== Oryza sativa Os04g0118400 – Elongation factor ==

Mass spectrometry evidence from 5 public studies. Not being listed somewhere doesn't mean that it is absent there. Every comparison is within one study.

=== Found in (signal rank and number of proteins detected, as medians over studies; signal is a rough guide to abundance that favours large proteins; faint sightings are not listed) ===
  leaf; #40 of 7500 (3 studies, 11 to 64)
  seed; #36 of 6000 (1 study)
  seedling; #1100 of 4200 (1 study)
  shoot; #1700 of 4300 (1 study)
  shoot (Oryza sativa with Rhizoctonia solani); #1700 of 4300 (1 study)